## Caenorhabditis elegans src-1, Tyrosine protein-kinase src-1

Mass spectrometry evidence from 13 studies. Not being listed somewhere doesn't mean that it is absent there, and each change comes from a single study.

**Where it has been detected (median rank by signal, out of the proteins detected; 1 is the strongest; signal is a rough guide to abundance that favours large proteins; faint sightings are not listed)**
L4 larva	no. 1900 of 6000 (1 study)
young adult	no. 1900 of 5200 (2 studies, 1500 to 2300)
whole organism	no. 2000 of 5100 (3 studies, 1600 to 2700)
gonad	no. 1800 of 2700 (1 study)
whole animal	no. 2800 of 5500 (2 studies, 2700 to 2800)
whole body	no. 2900 of 5300 (3 studies, 2600 to 3700)

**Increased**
day 6 vs day 0, wild type [insoluble protein aggregates from Caenorhabditis elegans]: 1.6× (n=3)
ufd-3 mutant vs wild type [whole Caenorhabditis elegans worms]: 3.5× (n=3)

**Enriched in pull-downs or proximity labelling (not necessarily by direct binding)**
TurboID::NPP-14 pull-down vs TurboID::PIE-1 3'UTR control [TurboID proximity-labelling pull-downs from adult Caenorhabditis elegans]: 2.4× (n=3)